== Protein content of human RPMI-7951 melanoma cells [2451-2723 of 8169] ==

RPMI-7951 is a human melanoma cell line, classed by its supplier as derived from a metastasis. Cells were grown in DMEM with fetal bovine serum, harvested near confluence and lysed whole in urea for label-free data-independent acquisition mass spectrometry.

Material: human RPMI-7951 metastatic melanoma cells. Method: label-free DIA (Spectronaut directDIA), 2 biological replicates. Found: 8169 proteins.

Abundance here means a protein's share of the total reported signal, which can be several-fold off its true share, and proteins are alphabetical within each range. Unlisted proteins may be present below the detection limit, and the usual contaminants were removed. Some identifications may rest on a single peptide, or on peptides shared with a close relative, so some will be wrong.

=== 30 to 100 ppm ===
* Protein AAR2 homolog (AAR2) [Q9Y312]
* Alpha-aminoadipic semialdehyde synthase, mitochondrial (AASS) [Q9UDR5]
* ATP-dependent translocase ABCB1 (ABCB1) [P08183]
* Putative protein-lysine deacylase ABHD14B (ABHD14B) [Q96IU4]
* Abl interactor 2 (ABI2) [Q9NYB9]
* Acyl-coenzyme A thioesterase 8 (ACOT8) [O14734]
* Lysosomal acid phosphatase (ACP2) [P11117]
* 2-aminoethanethiol dioxygenase (ADO) [Q96SZ5]
* Axin interactor, dorsalization-associated protein (AIDA) [Q96BJ3]
* A-kinase anchor protein 8-like (AKAP8L) [Q9ULX6]
* Aldo-keto reductase family 1 member C3 (AKR1C3) [P42330]
* Aldehyde dehydrogenase X, mitochondrial (ALDH1B1) [P30837]
* Rabankyrin-5 (ANKFY1) [Q9P2R3]
* AP-1 complex subunit sigma-1A (AP1S1) [P61966]
* AP-1 complex subunit sigma-2 (AP1S2) [P56377]
* AP-3 complex subunit mu-1 (AP3M1) [Q9Y2T2]
* AP-3 complex subunit mu-2 (AP3M2) [P53677]
* Apolipoprotein L2 (APOL2) [Q9BQE5]
* Rho GTPase-activating protein 17 (ARHGAP17) [Q68EM7]
* Rho GDP-dissociation inhibitor 2 (ARHGDIB) [P52566]
* ADP-ribosylation factor-like protein 6-interacting protein 4 (ARL6IP4) [Q66PJ3]
* V-type proton ATPase subunit E 2 (ATP6V1E2) [Q96A05]
* V-type proton ATPase subunit G 2 (ATP6V1G2) [O95670]
* Beta-1,4-galactosyltransferase 7 (B4GALT7) [Q9UBV7]
* Tyrosine-protein kinase BAZ1B (BAZ1B) [Q9UIG0]
* B-cell linker protein (BLNK) [Q8WV28]
* Calcium-regulated heat-stable protein 1 (CARHSP1) [Q9Y2V2]
* Caspase-8 (CASP8) [Q14790]
* E3 SUMO-protein ligase CBX4 (CBX4) [O00257]
* G1/S-specific cyclin-D1 (CCND1) [P24385]
* CUB domain-containing protein 1 (CDCP1) [Q9H5V8]
* Cadherin-3 (CDH3) [P22223]
* CDP-diacylglycerol--inositol 3-phosphatidyltransferase (CDIPT) [O14735]
* Centrosomal protein of 170 kDa (CEP170) [Q5SW79]
* Centrin-2 (CETN2) [P41208]
* Cilia- and flagella-associated protein 20 (CFAP20) [Q9Y6A4]
* CGG triplet repeat-binding protein 1 (CGGBP1) [Q9UFW8]
* Charged multivesicular body protein 1a (CHMP1A) [Q9HD42]
* Charged multivesicular body protein 2a (CHMP2A) [O43633]
* CDGSH iron-sulfur domain-containing protein 1 (CISD1) [Q9NZ45]
* CLIP-associating protein 1 (CLASP1) [Q7Z460]
* ATP-dependent clpX-like chaperone, mitochondrial (CLPX) [O76031]
* N-acylneuraminate cytidylyltransferase (CMAS) [Q8NFW8]
* Protein CMSS1 (CMSS1) [Q9BQ75]
* Collagen alpha-2(IV) chain (COL4A2) [P08572]
* Collagen alpha-2(V) chain (COL5A2) [P05997]
* Collectin-12 (COLEC12) [Q5KU26]
* Carbamoyl-phosphate synthase [ammonia], mitochondrial (CPS1) [P31327]
* Carnitine O-palmitoyltransferase 1, liver isoform (CPT1A) [P50416]
* Carnitine O-acetyltransferase (CRAT) [P43155]
* Cyclic AMP-responsive element-binding protein 1 (CREB1) [P16220]
* Crooked neck-like protein 1 (CRNKL1) [Q9BZJ0]
* Casein kinase II subunit alpha' (CSNK2A2) [P19784]
* Cysteine and glycine-rich protein 2 (CSRP2) [Q16527]
* Cystathionine gamma-lyase (CTH) [P32929]
* CTP synthase 2 (CTPS2) [Q9NRF8]
* RNA polymerase-associated protein CTR9 homolog (CTR9) [Q6PD62]
* Cullin-3 (CUL3) [Q13618]
* CWF19-like protein 1 (CWF19L1) [Q69YN2]
* CYFIP-related Rac1 interactor B (CYRIB) [Q9NUQ9]
* Deoxycytidine kinase (DCK) [P27707]
* Dynactin subunit 4 (DCTN4) [Q9UJW0]
* Dynactin subunit 6 (DCTN6) [O00399]
* dCTP pyrophosphatase 1 (DCTPP1) [Q9H773]
* Delta(24)-sterol reductase (DHCR24) [Q15392]
* ATP-dependent DNA/RNA helicase DHX36 (DHX36) [Q9H2U1]
* Disks large-associated protein 4 (DLGAP4) [Q9Y2H0]
* DnaJ homolog subfamily A member 4 (DNAJA4) [Q8WW22]
* Mitochondrial import inner membrane translocase subunit TIM14 (DNAJC19) [Q96DA6]
* DnaJ homolog subfamily C member 3 (DNAJC3) [Q13217]
* Dedicator of cytokinesis protein 7 (DOCK7) [Q96N67]
* Developmentally-regulated GTP-binding protein 2 (DRG2) [P55039]
* Enhancer of mRNA-decapping protein 3 (EDC3) [Q96F86]
* Elongation factor-like GTPase 1 (EFL1) [Q7Z2Z2]
* Elongator complex protein 3 (ELP3) [Q9H9T3]
* ER membrane protein complex subunit 3 (EMC3) [Q9P0I2]
* Band 4.1-like protein 3 (EPB41L3) [Q9Y2J2]
* Epidermal growth factor receptor substrate 15 (EPS15) [P42566]
* ELKS/Rab6-interacting/CAST family member 1 (ERC1) [Q8IUD2]
* DNA repair endonuclease XPF (ERCC4) [Q92889]
* Endoplasmic reticulum-Golgi intermediate compartment protein 1 (ERGIC1) [Q969X5]
* Exosome complex component RRP46 (EXOSC5) [Q9NQT4]
* Protein FAM50A (FAM50A) [Q14320]
* Fatty acyl-CoA reductase 1 (FAR1) [Q8WVX9]
* Four and a half LIM domains protein 3 (FHL3) [Q13643]
* FLYWCH family member 2 (FLYWCH2) [Q96CP2]
* Tissue alpha-L-fucosidase (FUCA1) [P04066]
* Gamma-aminobutyric acid receptor-associated protein-like 2 (GABARAPL2) [P60520]
* N-acetylgalactosamine kinase (GALK2) [Q01415]
* Galactose mutarotase (GALM) [Q96C23]
* Glyoxalase domain-containing protein 4 (GLOD4) [Q9HC38]
* Cytokine-like nuclear factor N-PAC (GLYR1) [Q49A26]
* Growth factor receptor-bound protein 2 (GRB2) [P62993]
* Transcription initiation factor IIA subunit 2 (GTF2A2) [P52657]
* General transcription factor 3C polypeptide 4 (GTF3C4) [Q9UKN8]
* General transcription factor 3C polypeptide 5 (GTF3C5) [Q9Y5Q8]
* GTP-binding protein 1 (GTPBP1) [O00178]
* GDH/6PGL endoplasmic bifunctional protein (H6PD) [O95479]
* HBS1-like protein (HBS1L) [Q9Y450]
* Haloacid dehalogenase-like hydrolase domain-containing 5 (HDHD5) [Q9BXW7]
* Probable E3 ubiquitin-protein ligase HERC4 (HERC4) [Q5GLZ8]
* HIG1 domain family member 1A, mitochondrial (HIGD1A) [Q9Y241]
* High mobility group protein HMGI-C (HMGA2) [P52926]
* Heme oxygenase 2 (HMOX2) [P30519]
* HCLS1-binding protein 3 (HS1BP3) [Q53T59]
* Interferon-induced 35 kDa protein (IFI35) [P80217]
* U3 small nucleolar ribonucleoprotein protein IMP4 (IMP4) [Q96G21]
* Inositol monophosphatase 1 (IMPA1) [P29218]
* Inverted formin-2 (INF2) [Q27J81]
* IST1 homolog (IST1) [P53990]
* Pre-mRNA-splicing factor ISY1 homolog (ISY1) [Q9ULR0]
* E3 ubiquitin-protein ligase Itchy homolog (ITCH) [Q96J02]
* Inositol 1,4,5-trisphosphate-gated calcium channel ITPR2 (ITPR2) [Q14571]
* KN motif and ankyrin repeat domain-containing protein 2 (KANK2) [Q63ZY3]
* ER lumen protein-retaining receptor 3 (KDELR3) [O43731]
* KH domain-containing, RNA-binding, signal transduction-associated protein 3 (KHDRBS3) [O75525]
* Kinesin light chain 2 (KLC2) [Q9H0B6]
* Endoribonuclease LACTB2 (LACTB2) [Q53H82]
* LanC-like protein 2 (LANCL2) [Q9NS86]
* Delta(14)-sterol reductase LBR (LBR) [Q14739]
* Lipid droplet-associated hydrolase (LDAH) [Q9H6V9]
* Lengsin (LGSN) [Q5TDP6]
* Leucyl-cystinyl aminopeptidase (LNPEP) [Q9UIQ6]
* Leucine zipper protein 1 (LUZP1) [Q86V48]
* Core histone macro-H2A.2 (MACROH2A2) [Q9P0M6]
* Mitotic spindle assembly checkpoint protein MAD1 (MAD1L1) [Q9Y6D9]
* Lysosomal alpha-mannosidase (MAN2B1) [O00754]
* Microtubule-associated protein 1 light chain 3 beta 2 (MAP1LC3B2/MAP1LC3B) [A6NCE7]
* N6-Methyl-AMP deaminase (MAPDA) [Q6DHV7]
* Nucleotidyltransferase MB21D2 (MB21D2) [Q8IYB1]
* Mediator of DNA damage checkpoint protein 1 (MDC1) [Q14676]
* Alpha-1,6-mannosyl-glycoprotein 2-beta-N-acetylglucosaminyltransferase (MGAT2) [Q10469]
* Mitochondrial genome maintenance exonuclease 1 (MGME1) [Q9BQP7]
* MICOS complex subunit MIC13 (MICOS13) [Q5XKP0]
* MMS19 nucleotide excision repair protein homolog (MMS19) [Q96T76]
* Molybdenum cofactor biosynthesis protein 1 (MOCS1) [Q9NZB8]
* U3 small nucleolar ribonucleoprotein protein MPP10 (MPHOSPH10) [O00566]
* Large ribosomal subunit protein uL15m (MRPL15) [Q9P015]
* Large ribosomal subunit protein uL22m (MRPL22) [Q9NWU5]
* Large ribosomal subunit protein bL34m (MRPL34) [Q9BQ48]
* Large ribosomal subunit protein mL41 (MRPL41) [Q8IXM3]
* Large ribosomal subunit protein mL43 (MRPL43) [Q8N983]
* Large ribosomal subunit protein mL50 (MRPL50) [Q8N5N7]
* Large ribosomal subunit protein mL53 (MRPL53) [Q96EL3]
* Large ribosomal subunit protein mL62 (MRPL58) [Q14197]
* Large ribosomal subunit protein bL9m (MRPL9) [Q9BYD2]
* Large ribosomal subunit protein mL66 (MRPS18A) [Q9NVS2]
* Small ribosomal subunit protein mS23 (MRPS23) [Q9Y3D9]
* Small ribosomal subunit protein mS35 (MRPS35) [P82673]
* Small ribosomal subunit protein uS9m (MRPS9) [P82933]
* ATP synthase F(0) complex subunit a (MT-ATP6) [P00846]
* Cytochrome b (MT-CYB) [P00156]
* NADH-ubiquinone oxidoreductase chain 2 (MT-ND2) [P03891]
* Monofunctional C1-tetrahydrofolate synthase, mitochondrial (MTHFD1L) [Q6UB35]
* Phosphatidylinositol-3,5-bisphosphate 3-phosphatase MTMR6 (MTMR6) [Q9Y217]
* Unconventional myosin-Va (MYO5A) [Q9Y4I1]
* Alpha-N-acetylgalactosaminidase (NAGA) [P17050]
* Nicotinate phosphoribosyltransferase (NAPRT) [Q6XQN6]
* Nibrin (NBN) [O60934]
* Neutral cholesterol ester hydrolase 1 (NCEH1) [Q6PIU2]
* NADH dehydrogenase [ubiquinone] 1 alpha subcomplex subunit 11 (NDUFA11) [Q86Y39]
* NADH dehydrogenase [ubiquinone] 1 subunit C2 (NDUFC2) [O95298]
* NADH dehydrogenase [ubiquinone] iron-sulfur protein 6, mitochondrial (NDUFS6) [O75380]
* Negative elongation factor C/D (NELFCD) [Q8IXH7]
* Cysteine desulfurase (NFS1) [Q9Y697]
* NFU1 iron-sulfur cluster scaffold homolog, mitochondrial (NFU1) [Q9UMS0]
* Neuroguidin (NGDN) [Q8NEJ9]
* Neurolysin, mitochondrial (NLN) [Q9BYT8]
* N-myc-interactor (NMI) [Q13287]
* Nicotinamide/nicotinic acid mononucleotide adenylyltransferase 1 (NMNAT1) [Q9HAN9]
* H/ACA ribonucleoprotein complex subunit 3 (NOP10) [Q9NPE3]
* Neuronal PAS domain-containing protein 2 (NPAS2) [Q99743]
* Nuclear receptor-binding protein (NRBP1) [Q9UHY1]
* Ribosome biogenesis protein NSA2 homolog (NSA2) [O95478]
* NudC domain-containing protein 2 (NUDCD2) [Q8WVJ2]
* Numb-like protein (NUMBL) [Q9Y6R0]
* Nucleoporin NUP188 (NUP188) [Q5SRE5]
* UDP-N-acetylglucosamine--peptide N-acetylglucosaminyltransferase 110 kDa subunit (OGT) [O15294]
* Dynamin-like GTPase OPA1, mitochondrial (OPA1) [O60313]
* Optineurin (OPTN) [Q96CV9]
* Serine/threonine-protein kinase PAK 1 (PAK1) [Q13153]
* Poly(A)-specific ribonuclease PARN (PARN) [O95453]
* Pyruvate dehydrogenase phosphatase regulatory subunit, mitochondrial (PDPR) [Q8NCN5]
* GPI-anchor transamidase component PIGT (PIGT) [Q969N2]
* Pleckstrin homology domain-containing family O member 2 (PLEKHO2) [Q8TD55]
* Pleiotropic regulator 1 (PLRG1) [O43660]
* Polymerase delta-interacting protein 2 (POLDIP2) [Q9Y2S7]
* DNA-directed RNA polymerase I subunit RPA1 (POLR1A) [O95602]
* DNA-directed RNA polymerase I subunit RPA49 (POLR1E) [Q9GZS1]
* DNA-directed RNA polymerase I subunit RPA43 (POLR1F) [Q3B726]
* DNA-directed RNA polymerase I subunit RPA34 (POLR1G) [O15446]
* Peptidyl-prolyl cis-trans isomerase-like 4 (PPIL4) [Q8WUA2]
* Serine/threonine-protein phosphatase 4 regulatory subunit 2 (PPP4R2) [Q9NY27]
* Serine/threonine-protein phosphatase 4 regulatory subunit 3A (PPP4R3A) [Q6IN85]
* Serine/threonine-protein phosphatase 6 regulatory subunit 3 (PPP6R3) [Q5H9R7]
* Palmitoyl-protein thioesterase 1 (PPT1) [P50897]
* Guanine nucleotide-exchange factor SEC12 (PREB) [Q9HCU5]
* Protein kinase C delta type (PRKCD) [Q05655]
* Ribose-phosphate pyrophosphokinase 1 (PRPS1) [P60891]
* Protein PRRC1 (PRRC1) [Q96M27]
* Prostaglandin reductase 3 (PTGR3) [Q8N4Q0]
* Tyrosine-protein phosphatase non-receptor type 11 (PTPN11) [Q06124]
* Transcriptional activator protein Pur-alpha (PURA) [Q00577]
* Pyrroline-5-carboxylate reductase 3 (PYCR3) [Q53H96]
* Uncharacterized protein FLJ45252 (Q6ZSR9)
* Dihydropteridine reductase (QDPR) [P09417]
* Nicotinate-nucleotide pyrophosphorylase [carboxylating] (QPRT) [Q15274]
* Ras-related protein Rab-3A (RAB3A) [P20336]
* Ras-related protein Rab-8A (RAB8A) [P61006]
* Prenylated Rab acceptor protein 1 (RABAC1) [Q9UI14]
* Ran-binding protein 3 (RANBP3) [Q9H6Z4]
* Mitochondrial Rho GTPase 2 (RHOT2) [Q8IXI1]
* E3 ubiquitin-protein ligase RNF126 (RNF126) [Q9BV68]
* E3 ubiquitin-protein ligase BRE1B (RNF40) [O75150]
* Ribonuclease P protein subunit p30 (RPP30) [P78346]
* Ribosomal protein S6 kinase alpha-3 (RPS6KA3) [P51812]
* Ribonucleoside-diphosphate reductase large subunit (RRM1) [P23921]
* Secretory carrier-associated membrane protein 3 (SCAMP3) [O14828]
* Nucleoporin SEH1 (SEH1L) [Q96EE3]
* High affinity cationic amino acid transporter 1 (SLC7A1) [P30825]
* SAFB-like transcription modulator (SLTM) [Q9NWH9]
* SWI/SNF-related matrix-associated actin-dependent regulator of chromatin subfamily D member 3 (SMARCD3) [Q6STE5]
* U2 small nuclear ribonucleoprotein B'' (SNRPB2) [P08579]
* Sorting nexin-27 (SNX27) [Q96L92]
* Sorting nexin-8 (SNX8) [Q9Y5X2]
* Serine palmitoyltransferase 1 (SPTLC1) [O15269]
* SLIT-ROBO Rho GTPase-activating protein 2 (SRGAP2) [O75044]
* Alpha-N-acetylgalactosaminide alpha-2,6-sialyltransferase 1 (ST6GALNAC1) [Q9NSC7]
* Serine/threonine-protein kinase 4 (STK4) [Q13043]
* E3 ubiquitin-protein ligase CHIP (STUB1) [Q9UNE7]
* Syntaxin-10 (STX10) [O60499]
* Syntaxin-binding protein 1 (STXBP1) [P61764]
* Transcription elongation factor SPT6 (SUPT6H) [Q7KZ85]
* Supervillin (SVIL) [O95425]
* Serine/threonine-protein kinase TAO3 (TAOK3) [Q9H2K8]
* Tax1-binding protein 3 (TAX1BP3) [O14907]
* TBC1 domain family member 15 (TBC1D15) [Q8TC07]
* TBC1 domain family member 23 (TBC1D23) [Q9NUY8]
* THO complex subunit 1 (THOC1) [Q96FV9]
* THO complex subunit 3 (THOC3) [Q96J01]
* THO complex subunit 6 (THOC6) [Q86W42]
* THUMP domain-containing protein 1 (THUMPD1) [Q9NXG2]
* Mitochondrial import inner membrane translocase subunit Tim17-B (TIMM17B) [O60830]
* Tight junction-associated protein 1 (TJAP1) [Q5JTD0]
* Triokinase/FMN cyclase (TKFC) [Q3LXA3]
* Transmembrane protein 11, mitochondrial (TMEM11) [P17152]
* Transmembrane protein 87A (TMEM87A) [Q8NBN3]
* Thioredoxin-related transmembrane protein 4 (TMX4) [Q9H1E5]
* Quinone oxidoreductase PIG3 (TP53I3) [Q53FA7]
* Thiopurine S-methyltransferase (TPMT) [P51580]
* Translocating chain-associated membrane protein 1 (TRAM1) [Q15629]
* Cdc42-interacting protein 4 (TRIP10) [Q15642]
* CCA tRNA nucleotidyltransferase 1, mitochondrial (TRNT1) [Q96Q11]
* Tetratricopeptide repeat protein 1 (TTC1) [Q99614]
* Thymidine phosphorylase (TYMP) [P19971]
* Ubiquitin-conjugating enzyme E2 D1 (UBE2D1/UBE2D4) [P51668]
* Ubiquitin-protein ligase E3A (UBE3A) [Q05086]
* Ubiquitin-protein ligase E3C (UBE3C) [Q15386]
* Ubiquitin-like protein 4A (UBL4A) [P11441]
* Ubiquitin carboxyl-terminal hydrolase isozyme L1 (UCHL1) [P09936]
* Something about silencing protein 10 (UTP3) [Q9NQZ2]
* Vacuolar ATPase assembly integral membrane protein VMA21 (VMA21) [Q3ZAQ7]
* Vacuolar protein sorting-associated protein 26B (VPS26B) [Q4G0F5]
* Vacuolar protein sorting-associated protein 45 (VPS45) [Q9NRW7]
* WW domain-binding protein 2 (WBP2) [Q969T9]
* WD repeat and FYVE domain-containing protein 1 (WDFY1) [Q8IWB7]
* Protein wntless homolog (WLS) [Q5T9L3]
* Pre-mRNA-splicing regulator WTAP (WTAP) [Q15007]
* Tyrosine-protein kinase Yes (YES1) [P07947]
* Protein YIPF3 (YIPF3) [Q9GZM5]
* Protein YIPF5 (YIPF5) [Q969M3]
* Protein YIPF6 (YIPF6) [Q96EC8]
* Zinc finger protein-like 1 (ZFPL1) [O95159]